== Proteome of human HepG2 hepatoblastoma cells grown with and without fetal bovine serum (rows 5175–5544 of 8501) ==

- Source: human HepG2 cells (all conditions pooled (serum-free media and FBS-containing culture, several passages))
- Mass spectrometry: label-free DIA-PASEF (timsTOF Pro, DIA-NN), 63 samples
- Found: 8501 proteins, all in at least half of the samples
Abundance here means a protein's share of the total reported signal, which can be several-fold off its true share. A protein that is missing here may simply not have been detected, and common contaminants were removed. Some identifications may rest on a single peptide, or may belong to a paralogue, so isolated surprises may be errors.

- NR2C2  19 ppm
- AKAP13  19 ppm
- METTL5  19 ppm
- AP1S1  18 ppm
- SPEN  18 ppm
- RAB11FIP4  18 ppm
- MTNAP1  18 ppm
- DPH5  18 ppm
- SLC22A3  18 ppm
- DPF1  18 ppm, seen in 60 of 63
- CDC42SE2  18 ppm
- RICTOR  18 ppm
- HPS6  18 ppm
- ZMYM4  18 ppm
- MFSD9  18 ppm
- ATP2B2  18 ppm
- BST2  18 ppm
- AFG1L  18 ppm
- ZNF532  18 ppm, seen in 55 of 63
- TMEM167B  18 ppm
- NOMO1  18 ppm
- FOXP4  18 ppm
- SLC9A1  18 ppm
- MLH1  18 ppm
- POLA1  18 ppm
- DUS1L  18 ppm
- CD109  18 ppm, seen in 61 of 63
- HLA-H  18 ppm, seen in 62 of 63
- IL1RN  18 ppm
- NSMCE1  18 ppm
- CUX1  18 ppm
- VPS13D  18 ppm
- CEP170  18 ppm
- NUP42  18 ppm
- SNX8  18 ppm
- PRXL2B  18 ppm
- FASTKD1  18 ppm
- POLR3K  18 ppm
- SNX18  18 ppm
- AKR1C4  18 ppm, seen in 55 of 63
- TMA16  18 ppm
- STAT6  18 ppm
- MRPS14  18 ppm
- FBLIM1  18 ppm
- YBEY  18 ppm, seen in 60 of 63
- ZDHHC18  18 ppm
- TGFBRAP1  18 ppm
- NSMCE2  18 ppm
- SMYD2  18 ppm
- WBP2  18 ppm, seen in 58 of 63
- CRYZL1  18 ppm
- PPM1F  18 ppm
- ABHD4  18 ppm
- TSPAN8  18 ppm, seen in 47 of 63
- SUGP1  18 ppm
- PCIF1  18 ppm
- DLG5  18 ppm
- TTC7A  18 ppm
- NAA20  18 ppm
- POMP  18 ppm
- TAPBPL  18 ppm
- ASAH2  18 ppm, seen in 62 of 63
- PLEKHB1  18 ppm, seen in 50 of 63
- TMEM53  18 ppm
- APOBEC3B  18 ppm
- SLC29A3  18 ppm
- SNX30  18 ppm
- TANK  18 ppm
- THADA  18 ppm
- ERP27  18 ppm, seen in 60 of 63
- MICAL3  18 ppm
- BRPF3  18 ppm
- CCDC18  18 ppm, seen in 58 of 63
- ERI3  18 ppm
- SLC25A33  18 ppm
- ACTR8  18 ppm
- TYMP  18 ppm
- C4B  18 ppm
- POGLUT2  18 ppm
- TTPAL  18 ppm
- APAF1  18 ppm
- RACGAP1  18 ppm
- FGGY  18 ppm, seen in 53 of 63
- FBXL12  18 ppm
- APOBEC3C  18 ppm
- XYLT2  18 ppm
- NAB2  18 ppm
- PTP4A2  18 ppm
- WDR83  18 ppm
- KIF2C  18 ppm
- CKMT1A  18 ppm
- TMEM128  18 ppm
- ERBB3  18 ppm
- HERPUD1  18 ppm
- IFI30  18 ppm
- RNF5  18 ppm, seen in 58 of 63
- RNF113A  18 ppm
- BLOC1S5  18 ppm
- TTL  18 ppm
- HABP4  18 ppm
- RIPK1  18 ppm
- KMT2A  18 ppm
- NDUFAF1  18 ppm
- DOLK  18 ppm
- USF1  18 ppm
- ZNF24  18 ppm
- AFMID  18 ppm
- ARFIP2  18 ppm
- ORC6  18 ppm
- MSRA  18 ppm
- SMG9  18 ppm
- NOTUM  18 ppm
- AVL9  18 ppm
- PDP2  18 ppm
- INTS12  18 ppm
- WDR7  18 ppm
- SERPINA6  18 ppm, seen in 49 of 63
- CTDSPL2  18 ppm
- AURKA  18 ppm
- KIDINS220  18 ppm
- GATA4  18 ppm
- STAU2  18 ppm
- BCAR1  18 ppm
- R3HCC1  18 ppm
- MAN2C1  18 ppm
- MARK2  18 ppm
- TRAPPC11  18 ppm
- CHD6  18 ppm
- SESTD1  18 ppm
- CENPF  18 ppm
- TMEM223  18 ppm
- NCDN  18 ppm
- SETD2  17 ppm
- PARG  17 ppm
- JMJD1C  17 ppm
- TMF1  17 ppm
- SAT2  17 ppm, seen in 62 of 63
- ATP11C  17 ppm
- LAPTM4A  17 ppm, seen in 61 of 63
- PDCL  17 ppm
- USF2  17 ppm
- RP9  17 ppm
- FHL2  17 ppm
- DIPK2A  17 ppm
- CLIP2  17 ppm
- KIF22  17 ppm
- FRA10AC1  17 ppm, seen in 62 of 63
- DTNB  17 ppm
- SRA1  17 ppm
- FBXL4  17 ppm
- POLR1F  17 ppm
- SLC9B2  17 ppm, seen in 62 of 63
- FAM20B  17 ppm
- HELZ2  17 ppm
- PNPLA2  17 ppm
- SUSD2  17 ppm, seen in 44 of 63
- BLOC1S3  17 ppm
- BRPF1  17 ppm
- ALKBH6  17 ppm
- MGAT5  17 ppm
- SEC14L1  17 ppm
- SLC25A16  17 ppm
- SULT1A2  17 ppm, seen in 61 of 63
- LGALSL  17 ppm
- MT-ND6  17 ppm
- VPS37A  17 ppm
- DCDC2  17 ppm
- PARP16  17 ppm
- TLCD3A  17 ppm
- AARSD1  17 ppm
- CRYBG1  17 ppm
- EFNA1  17 ppm, seen in 61 of 63
- TAF6L  17 ppm
- SPAG1  17 ppm
- AZGP1  17 ppm
- FIGN  17 ppm
- CIR1  17 ppm
- NAA40  17 ppm
- ANKRD40  17 ppm
- KIF15  17 ppm
- NEDD4  17 ppm
- UNK  17 ppm
- DDO  17 ppm
- NOTCH2  17 ppm
- CCNB1  17 ppm
- PTPN9  17 ppm
- MICAL1  17 ppm
- GALNT4  17 ppm
- CDC26  17 ppm
- VMA12  17 ppm
- FASTKD3  17 ppm
- ANKMY2  17 ppm
- HSBP1  17 ppm, seen in 61 of 63
- NFIC  17 ppm, seen in 61 of 63
- GYG2  17 ppm
- TXNIP  17 ppm
- RBCK1  17 ppm
- NVL  17 ppm
- ALG10  17 ppm
- MLF2  17 ppm
- UBTD2  17 ppm
- SLC7A11  17 ppm, seen in 62 of 63
- NCOA3  17 ppm
- LPCAT4  17 ppm
- FBXO3  17 ppm
- RAB24  17 ppm
- MFAP3  17 ppm, seen in 59 of 63
- TRMT13  17 ppm
- AHCYL2  17 ppm
- EDEM3  17 ppm
- MTRF1  17 ppm
- FAM3B  17 ppm, seen in 60 of 63
- FIBP  17 ppm
- ATR  17 ppm
- SLC9A8  17 ppm
- ELP5  17 ppm
- MED27  17 ppm
- L3MBTL2  17 ppm
- SRR  17 ppm
- MGAT4B  17 ppm
- MELTF  17 ppm
- NCBP2AS2  17 ppm
- VPS18  17 ppm
- ST3GAL1  17 ppm
- RBM15B  17 ppm
- NDUFAF6  17 ppm
- ABL2  17 ppm
- MINK1  17 ppm
- COMMD1  17 ppm
- METTL16  17 ppm
- BAG5  17 ppm
- ORM1  17 ppm
- HAUS5  17 ppm
- ASAP1  17 ppm
- MPDZ  17 ppm
- GCKR  17 ppm
- DOCK5  17 ppm
- CLASP2  17 ppm
- RAB30  17 ppm
- KIFBP  17 ppm
- HEATR5B  17 ppm
- RBP1  17 ppm
- KIF3B  17 ppm
- HECTD3  17 ppm
- SOX5  17 ppm
- HOMER1  17 ppm
- HOGA1  17 ppm
- BRD8  17 ppm
- FNBP1  17 ppm
- ZBTB33  17 ppm
- IPO8  17 ppm
- YJU2  17 ppm
- FCAR  17 ppm, seen in 52 of 63
- PDE6D  17 ppm
- SHOC2  17 ppm
- IFT56  17 ppm, seen in 62 of 63
- EIF1B  17 ppm
- BCL9  17 ppm
- ZNF785  17 ppm, seen in 56 of 63
- SHANK2  17 ppm
- DSN1  17 ppm
- GDAP2  16 ppm
- TENT2  16 ppm
- SELENOH  16 ppm
- TBCK  16 ppm
- POLD2  16 ppm
- ZDHHC5  16 ppm
- PROCR  16 ppm, seen in 57 of 63
- MT-ND2  16 ppm, seen in 62 of 63
- GPS2  16 ppm, seen in 57 of 63
- TXNL4B  16 ppm
- GTF2A2  16 ppm, seen in 61 of 63
- BRD2  16 ppm
- BUD23  16 ppm
- MZT1  16 ppm
- INO80  16 ppm
- COX18  16 ppm
- CRTC1  16 ppm
- MYO7A  16 ppm
- PIKFYVE  16 ppm
- DLK1  16 ppm
- AP4B1  16 ppm
- SCAF1  16 ppm
- WRN  16 ppm
- CHMP7  16 ppm
- GABBR1  16 ppm, seen in 60 of 63
- SERPINA11  16 ppm, seen in 62 of 63
- LRRC20  16 ppm
- AP4E1  16 ppm
- LDHB  16 ppm
- CHM  16 ppm
- DNAAF10  16 ppm
- AKAP12  16 ppm
- CLK1  16 ppm, seen in 62 of 63
- MAP3K4  16 ppm
- RGPD8  16 ppm
- ZFYVE26  16 ppm
- RAPGEF6  16 ppm
- IGSF8  16 ppm
- GPN2  16 ppm, seen in 62 of 63
- EIF2AK3  16 ppm
- RAB11FIP1  16 ppm
- NDOR1  16 ppm
- PIK3R1  16 ppm
- ACTA1  16 ppm
- ZBTB10  16 ppm
- SIRT1  16 ppm
- PLLP  16 ppm
- USP40  16 ppm
- KIFC1  16 ppm
- SMPD1  16 ppm
- ZNF451  16 ppm
- NOL12  16 ppm
- POLR3H  16 ppm
- MTMR1  16 ppm
- COLGALT2  16 ppm, seen in 58 of 63
- GAN  16 ppm
- ZNF330  16 ppm
- DHTKD1  16 ppm
- CLMN  16 ppm
- SERPINB8  16 ppm
- SLC2A6  16 ppm
- ADAM9  16 ppm
- PCSK9  16 ppm
- MTMR6  16 ppm
- ANK2  16 ppm
- MTMR14  16 ppm
- SINHCAF  16 ppm
- URM1  16 ppm
- RFK  16 ppm
- WWOX  16 ppm
- NMNAT3  16 ppm
- COA1  16 ppm
- TMEM45B  16 ppm, seen in 59 of 63
- SMIM7  16 ppm
- ZYG11B  16 ppm
- UBE2G1  16 ppm
- EYA3  16 ppm
- PIR  16 ppm
- ATXN3  16 ppm
- MBIP  16 ppm
- KAT2A  16 ppm
- HMG20A  16 ppm
- SLC2A9  16 ppm
- NKTR  16 ppm
- F8A1  16 ppm
- HMCES  16 ppm
- PDK3  16 ppm
- KBTBD7  16 ppm
- ACTN2  16 ppm, seen in 47 of 63
- FBXO30  16 ppm
- ARHGEF12  16 ppm
- FKRP  16 ppm
- GIT2  16 ppm
- SLC52A2  16 ppm, seen in 59 of 63
- WDR44  16 ppm
- ART4  16 ppm
- STK10  16 ppm
- SLC44A2  16 ppm
- ABITRAM  16 ppm
- FAS  16 ppm
- TUBGCP4  16 ppm
- TAF3  16 ppm
- PDLIM3  16 ppm
- ZDHHC13  16 ppm
- FBN1  16 ppm, seen in 52 of 63
- HPS3  16 ppm
- SPATS2  16 ppm
- C2orf69  16 ppm
- RBM24  16 ppm